== Protein kinase domain-containing protein (STK26), Gallus gallus ==

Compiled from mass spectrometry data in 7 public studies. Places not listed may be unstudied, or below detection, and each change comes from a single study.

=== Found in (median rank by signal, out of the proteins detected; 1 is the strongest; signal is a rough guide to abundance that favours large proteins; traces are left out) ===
- embryonic fibroblasts; rank 430 of 2300 (1 study)
- bursa of Fabricius (Gallus gallus with Reticuloendotheliosis virus); rank 760 of 5600 (1 study)
- midbrain; rank 920 of 5800 (1 study)
- liver; rank 1700 of 5300 (1 study)
- DT40 cells; rank 1600 of 4100 (1 study)
- brain; rank 2300 of 6300 (1 study)
- chondrogenic micromass culture; rank 2500 of 5900 (1 study)

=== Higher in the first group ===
- day 15 vs day 1 of chondrogenic culture — chondrogenic micromass cultures from chicken embryonic limb bud chondroprogenitor cells — 1.5× (n=3)